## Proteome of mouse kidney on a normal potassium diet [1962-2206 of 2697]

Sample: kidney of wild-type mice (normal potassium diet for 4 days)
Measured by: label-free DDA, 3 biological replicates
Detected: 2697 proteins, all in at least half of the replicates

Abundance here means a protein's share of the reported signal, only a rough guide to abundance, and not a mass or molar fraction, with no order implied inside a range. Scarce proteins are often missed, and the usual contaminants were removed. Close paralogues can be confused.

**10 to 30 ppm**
Abhd16a; Adprs; Aif1l; Arfip1; Atp1b3; Brcc3; Camk2d; Cd2ap; Chchd7; Ciapin1; Cmas; Col6a2.
Commd9; Coro1a; Cul4a/Cul4b; Cyp4a14; Dag1; Des; Dmd; Dnajc12; Dynll1; Eefsec; Eif3j1/Eif3j2; Epn3.
Fcho2; Gaa; Galc; Galnt11; Galt; Gfpt1; Gmppb; Grsf1; Hdac6; Hrg; Ilvbl; Isoc2b.
Jchain; Llgl2; Lmf2; Lum; Manba; Mapre2; Mgst1; Mmgt1; Mprip; Mrpl13; Mrpl3; Mrpl37.
Mrpl58; Mrps2; Mrps24; Mrps7; mt-Nd2; Mt1; Mup3; Mybbp1a; Myo5b; Napg; Ndufaf2; Pafah1b3.
Papss1; Pbld2; Pdap1; Pdxdc1; Pdzd11; Pdzk1ip1; Plekha7; Ppp1cc; Prelp; Prkacb; Prkar1a; Prrc1.
Ptbp3; Rars2; Rbbp7; Reg3g; Rock1; Sar1a; Sars2; Scamp1; Sec11a; Sephs1; Sf1; Sh3glb1.
Sirt3; Sirt5; Slc22a5; Slc44a1; Snx4; Srpra; Srr; Srsf10; Ssr3; Stoml2; Tmem120a; Tmem126a.
Tspan9; Ube2i; Zbtb20.

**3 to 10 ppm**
Abi1; Acbd5; Acin1; Acot11; Acsl4; Actl6a; Aimp2; Aldoc; Anks4b; Appl1; Arpp19/Ensa; Aup1.
Bclaf1; Bub3; C2cd2l; C4b; Casp6; Ccdc90b; Celf1; Ces1e; Chpt1; Cnn2; Coq10b; Coq8a.
Crkl; Crym; Ctbp1; Cul1; Cyfip2; Dek; Dera; Derl1; Dguok; Dhcr24; Dhdh; Dhodh.
Eif4h; Eif5b; Emb; Erlin1; Ero1a; Etfrf1; Fam210a; Fam234a; Fdxr; Fkbp8; Flot1; Fmo4.
Fn3k; Gadd45gip1; Gfm2; Gmpr2; Gosr2; Grb2; Hacd2; Hdhd5; Hgs; Hmgn5; Hpd; Htra2.
Inhca; Inpp1; Isca2; Itih2; Kcnj10; Kcnj16; Kl; Lancl2; Lrrc47; Lsm8; Macf1; Magohb/Magoh.
Man2c1; Map2k2; Mars2; Mdp1; Mia2; Mrpl10; Mrpl46; Mrpl53; Mrps17; Mrps18b; Mrps26; Mta2.
Naprt; Nat2; Nat8f5; Nhlrc3; Nudt5; Osbpl9; Pabpn1; Pck2; Pcnt; Pcyt1a; Pfdn2; Pin1.
Pnpt1; Ppm1a; Ppme1; Ppox; Ppp2r2a/Ppp2r2b/Ppp2r2d; Ppp3ca/Ppp3cb; Prkcd; Prodh2; Prpsap1; Ptgr1; Pttg1ip; Rab11fip5.
Rbks; Rdh10; Rhog; Rnf181; Ruvbl1; S100a9; Sec23ip; Serping1; Slc1a1; Slc25a22; Slc2a1; Slc5a9.
Slc6a13; Smim1; Snap23; Spcs3; Spg7; Srprb; Sub1; Sugt1; Tbc1d13; Tcea1; Tjp2; Tmem176b.
Tmem214; Tollip; Treh; Trim25; Uap1; Uba2; Uchl5; Uck1; Usp7; Vbp1; Vps26b; Wdr5.
Yars2; Zyx.